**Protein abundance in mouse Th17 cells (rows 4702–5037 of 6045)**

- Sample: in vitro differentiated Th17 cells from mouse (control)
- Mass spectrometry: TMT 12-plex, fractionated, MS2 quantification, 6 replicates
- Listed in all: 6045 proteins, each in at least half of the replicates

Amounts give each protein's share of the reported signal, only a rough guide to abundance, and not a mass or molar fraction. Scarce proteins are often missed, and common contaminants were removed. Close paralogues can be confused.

| rank | gene | share (ppm) |
| --- | --- | --- |
| 4702 | Elf4 | 35 |
| 4703 | Pgap1 | 35 |
| 4704 | Tmem68 | 35 |
| 4705 | Zcrb1 | 35 |
| 4706 | Zfp36l1 | 35 |
| 4707 | Trappc10 | 35 |
| 4708 | N4bp1 | 35 |
| 4709 | Itm2b | 35 |
| 4710 | Ext2 | 35 |
| 4711 | Arid5b | 35 |
| 4712 | Ogg1 | 35 |
| 4713 | Uimc1 | 35 |
| 4714 | Ppil4 | 35 |
| 4715 | Ambra1 | 35 |
| 4716 | Znf771 | 35 |
| 4717 | Tbx21 | 35 |
| 4718 | Kat6a | 35 |
| 4719 | Tfg | 35 |
| 4720 | Serpine2 | 35 |
| 4721 | Mtpap | 35 |
| 4722 | Dnajc21 | 35 |
| 4723 | Mrps18a | 35 |
| 4724 | Malsu1 | 35 |
| 4725 | Nudt2 | 35 |
| 4726 | Pde3b | 35 |
| 4727 | Snupn | 35 |
| 4728 | Naa40 | 35 |
| 4729 | Med22 | 35 |
| 4730 | Hacd2 | 35 |
| 4731 | Coq9 | 35 |
| 4732 | Drap1 | 35 |
| 4733 | Tbrg1 | 35 |
| 4734 | Cd6 | 35 |
| 4735 | Zeb2 | 35 |
| 4736 | Ikbip | 35 |
| 4737 | Atp10a | 35 |
| 4738 | Cep164 | 35 |
| 4739 | Gng2 | 35 |
| 4740 | Acbd6 | 35 |
| 4741 | Rpa3 | 35 |
| 4742 | Dok1 | 34 |
| 4743 | Tmsb10 | 34 |
| 4744 | Caap1 | 34 |
| 4745 | Dnajc15 | 34 |
| 4746 | Actr10 | 34 |
| 4747 | Limd1 | 34 |
| 4748 | Gpat4 | 34 |
| 4749 | Dus2 | 34 |
| 4750 | Tle3 | 34 |
| 4751 | Itk | 34 |
| 4752 | Sh2d1a | 34 |
| 4753 | Rtel1 | 34 |
| 4754 | Isca2 | 34 |
| 4755 | Lin54 | 34 |
| 4756 | Smpd1 | 34 |
| 4757 | Mrpl17 | 34 |
| 4758 | Cdc20 | 34 |
| 4759 | Zswim8 | 34 |
| 4760 | Phc3 | 34 |
| 4761 | Nfkbie | 34 |
| 4762 | Zfp217 | 34 |
| 4763 | Ndufa8 | 34 |
| 4764 | Homer1 | 34 |
| 4765 | Fastkd5 | 34 |
| 4766 | Phf23 | 34 |
| 4767 | Actr6 | 34 |
| 4768 | Sema4a | 34 |
| 4769 | Synrg | 34 |
| 4770 | Ncoa1 | 34 |
| 4771 | Hps5 | 34 |
| 4772 | Rsl1 | 34 |
| 4773 | Naa30 | 34 |
| 4774 | Btg1 | 34 |
| 4775 | Tnfrsf8 | 34 |
| 4776 | Gdpgp1 | 34 |
| 4777 | Gga3 | 34 |
| 4778 | Ppil3 | 34 |
| 4779 | Sike1 | 34 |
| 4780 | Aifm2 | 33 |
| 4781 | Armc10 | 33 |
| 4782 | Otulinl | 33 |
| 4783 | Dda1 | 33 |
| 4784 | Slc4a11 | 33 |
| 4785 | Esd | 33 |
| 4786 | Scnm1 | 33 |
| 4787 | Sord | 33 |
| 4788 | Ercc6 | 33 |
| 4789 | Adissp | 33 |
| 4790 | Mysm1 | 33 |
| 4791 | Arid3b | 33 |
| 4792 | Tyw5 | 33 |
| 4793 | Lonp2 | 33 |
| 4794 | Zfp869 | 33 |
| 4795 | Sdc4 | 33 |
| 4796 | Mrpl14 | 33 |
| 4797 | Bid | 33 |
| 4798 | Mettl3 | 33 |
| 4799 | Tollip | 33 |
| 4800 | Emc4 | 33 |
| 4801 | Uchl1 | 33 |
| 4802 | Lman2 | 33 |
| 4803 | Kpna6 | 33 |
| 4804 | Als2cl | 33 |
| 4805 | Rbms3 | 33 |
| 4806 | Nr3c1 | 33 |
| 4807 | Hmgxb4 | 33 |
| 4808 | Pecr | 33 |
| 4809 | Tsen54 | 33 |
| 4810 | Stap1 | 33 |
| 4811 | Il2rb | 33 |
| 4812 | Suox | 33 |
| 4813 | Bnip1 | 33 |
| 4814 | Adck2 | 33 |
| 4815 | Vat1 | 33 |
| 4816 | Setd6 | 33 |
| 4817 | Telo2 | 33 |
| 4818 | Abca7 | 33 |
| 4819 | Ubap1 | 33 |
| 4820 | Nfat5 | 33 |
| 4821 | Frrs1 | 33 |
| 4822 | Gmppa | 33 |
| 4823 | Mrps18c | 33 |
| 4824 | Pcyox1l | 33 |
| 4825 | Gtpbp8 | 33 |
| 4826 | Smpd2 | 32 |
| 4827 | Llgl1 | 32 |
| 4828 | Zng1 | 32 |
| 4829 | Ntmt1 | 32 |
| 4830 | Hvcn1 | 32 |
| 4831 | Txndc17 | 32 |
| 4832 | Qrsl1 | 32 |
| 4833 | Pi4k2a | 32 |
| 4834 | Chek1 | 32 |
| 4835 | Cald1 | 32 |
| 4836 | Tgfb3 | 32 |
| 4837 | Abcg2 | 32 |
| 4838 | Rexo1 | 32 |
| 4839 | Sidt1 | 32 |
| 4840 | Tmem19 | 32 |
| 4841 | Rxra | 32 |
| 4842 | Rbmx | 32 |
| 4843 | Fbxl20 | 32 |
| 4844 | Hdhd3 | 32 |
| 4845 | Xpot | 32 |
| 4846 | Tomm5 | 32 |
| 4847 | Ap4e1 | 32 |
| 4848 | Zbtb11 | 32 |
| 4849 | Hars2 | 32 |
| 4850 | Ahdc1 | 32 |
| 4851 | Txndc12 | 32 |
| 4852 | Patj | 32 |
| 4853 | Thtpa | 32 |
| 4854 | Ift74 | 32 |
| 4855 | Gxylt1 | 32 |
| 4856 | Slc4a8 | 32 |
| 4857 | Abraxas1 | 32 |
| 4858 | Gosr2 | 32 |
| 4859 | Lmtk2 | 32 |
| 4860 | Srgap3 | 31 |
| 4861 | Med11 | 31 |
| 4862 | Mink1 | 31 |
| 4863 | Eif5a2 | 31 |
| 4864 | Sec11a | 31 |
| 4865 | Parvg | 31 |
| 4866 | Pdcd7 | 31 |
| 4867 | Shkbp1 | 31 |
| 4868 | Cabin1 | 31 |
| 4869 | Rcn2 | 31 |
| 4870 | Pced1b | 31 |
| 4871 | Entpd4 | 31 |
| 4872 | Cd28 | 31 |
| 4873 | Guk1 | 31 |
| 4874 | Txndc9 | 31 |
| 4875 | Tcp11l2 | 31 |
| 4876 | Frmd8 | 31 |
| 4877 | Xrcc4 | 31 |
| 4878 | Bcl2l13 | 31 |
| 4879 | Tdrd3 | 31 |
| 4880 | Borcs7 | 31 |
| 4881 | Heatr6 | 31 |
| 4882 | Mgat2 | 31 |
| 4883 | Ccdc77 | 31 |
| 4884 | Irak4 | 31 |
| 4885 | Ucp2 | 31 |
| 4886 | Snapc4 | 31 |
| 4887 | Thnsl1 | 31 |
| 4888 | Pnpla6 | 31 |
| 4889 | Klc4 | 31 |
| 4890 | Rybp | 31 |
| 4891 | Gid8 | 31 |
| 4892 | Zcchc9 | 31 |
| 4893 | Cbx8 | 31 |
| 4894 | Cep72 | 31 |
| 4895 | Nr2c2 | 31 |
| 4896 | Cep170b | 31 |
| 4897 | Polr3h | 31 |
| 4898 | Asf1a | 31 |
| 4899 | Ssu72 | 31 |
| 4900 | Nudt3 | 31 |
| 4901 | B3glct | 31 |
| 4902 | Kansl1 | 31 |
| 4903 | Ehhadh | 31 |
| 4904 | Sumf1 | 31 |
| 4905 | Pank4 | 31 |
| 4906 | Isg20 | 31 |
| 4907 | Hspbap1 | 31 |
| 4908 | Fastkd1 | 31 |
| 4909 | Mgme1 | 31 |
| 4910 | Vps39 | 31 |
| 4911 | Pars2 | 31 |
| 4912 | Znf787 | 31 |
| 4913 | BC017158 | 31 |
| 4914 | Mbp | 31 |
| 4915 | Tmem66 | 31 |
| 4916 | Dennd10 | 31 |
| 4917 | Ripor2 | 31 |
| 4918 | Tmem126a | 31 |
| 4919 | Rab5c | 30 |
| 4920 | Rab9a | 30 |
| 4921 | Arhgap26 | 30 |
| 4922 | Glce | 30 |
| 4923 | Wdr24 | 30 |
| 4924 | Map3k4 | 30 |
| 4925 | Zdhhc20 | 30 |
| 4926 | Slc39a7 | 30 |
| 4927 | Fanca | 30 |
| 4928 | Trim14 | 30 |
| 4929 | Pcid2 | 30 |
| 4930 | Bcl2 | 30 |
| 4931 | Cept1 | 30 |
| 4932 | Abraxas2 | 30 |
| 4933 | Alkbh6 | 30 |
| 4934 | Ca5b | 30 |
| 4935 | Alg11 | 30 |
| 4936 | Rfk | 30 |
| 4937 | Gm340 | 30 |
| 4938 | Dtnbp1 | 30 |
| 4939 | Dnph1 | 30 |
| 4940 | Dhx40 | 30 |
| 4941 | Kif18a | 30 |
| 4942 | Zfp362 | 30 |
| 4943 | Slc9a6 | 30 |
| 4944 | Cryzl1 | 30 |
| 4945 | Gm885 | 30 |
| 4946 | Nif3l1 | 30 |
| 4947 | Yy1 | 30 |
| 4948 | Gpatch1 | 30 |
| 4949 | Rap2b | 30 |
| 4950 | Hdac10 | 30 |
| 4951 | Cd80 | 30 |
| 4952 | Dag1 | 30 |
| 4953 | Zfp7 | 30 |
| 4954 | Senp6 | 30 |
| 4955 | Nudt7 | 30 |
| 4956 | Rptor | 30 |
| 4957 | Rxylt1 | 30 |
| 4958 | Adat1 | 30 |
| 4959 | Ssh1 | 30 |
| 4960 | Zfp407 | 29 |
| 4961 | Taf11 | 29 |
| 4962 | Meaf6 | 29 |
| 4963 | Lias | 29 |
| 4964 | Snx3 | 29 |
| 4965 | Zbtb33 | 29 |
| 4966 | Commd9 | 29 |
| 4967 | Mast3 | 29 |
| 4968 | Gpr89 | 29 |
| 4969 | Bcat1 | 29 |
| 4970 | Brip1 | 29 |
| 4971 | Wdr45b | 29 |
| 4972 | Gprin3 | 29 |
| 4973 | Fbxl8 | 29 |
| 4974 | Stub1 | 29 |
| 4975 | Taf9b | 29 |
| 4976 | Rab5b | 29 |
| 4977 | Elp6 | 29 |
| 4978 | Mtmr12 | 29 |
| 4979 | Ube2s | 29 |
| 4980 | Itgb1bp1 | 29 |
| 4981 | Mvk | 29 |
| 4982 | Uhrf1bp1 | 29 |
| 4983 | Msi2 | 29 |
| 4984 | Med6 | 29 |
| 4985 | Dom3z | 29 |
| 4986 | Uvrag | 29 |
| 4987 | Hip1 | 29 |
| 4988 | Nlrx1 | 29 |
| 4989 | Opa3 | 29 |
| 4990 | Cep41 | 29 |
| 4991 | Mis12 | 29 |
| 4992 | Lrrc57 | 29 |
| 4993 | Ldlr | 29 |
| 4994 | Maea | 29 |
| 4995 | Plcb3 | 29 |
| 4996 | Mettl21A | 29 |
| 4997 | Mrpl22 | 29 |
| 4998 | Dennd3 | 29 |
| 4999 | Patz1 | 29 |
| 5000 | Arl5a | 29 |
| 5001 | Iqcb1 | 29 |
| 5002 | Tssc4 | 29 |
| 5003 | Sar1b | 28 |
| 5004 | Oma1 | 28 |
| 5005 | Atp1b1 | 28 |
| 5006 | Prps2 | 28 |
| 5007 | Psmg2 | 28 |
| 5008 | Ddr1 | 28 |
| 5009 | Jade1 | 28 |
| 5010 | Mdm1 | 28 |
| 5011 | Prmt6 | 28 |
| 5012 | Slc38a2 | 28 |
| 5013 | BC068281 | 28 |
| 5014 | Ccdc97 | 28 |
| 5015 | Rtn4ip1 | 28 |
| 5016 | Map3k8 | 28 |
| 5017 | Chst12 | 28 |
| 5018 | 2310011J03Rik | 28 |
| 5019 | Ckap2l | 28 |
| 5020 | Stx16 | 28 |
| 5021 | Rbm12b2 | 28 |
| 5022 | Lztfl1 | 28 |
| 5023 | Ube2f | 28 |
| 5024 | Elk3 | 28 |
| 5025 | Dcaf6 | 28 |
| 5026 | Mis18bp1 | 28 |
| 5027 | Ttc4 | 28 |
| 5028 | Phactr4 | 28 |
| 5029 | Dis3l | 28 |
| 5030 | Inpp5k | 28 |
| 5031 | Akt1 | 28 |
| 5032 | Clcn5 | 28 |
| 5033 | Gngt2 | 28 |
| 5034 | Thoc6 | 28 |
| 5035 | Trim26 | 28 |
| 5036 | Enah | 28 |
| 5037 | Ptpra | 28 |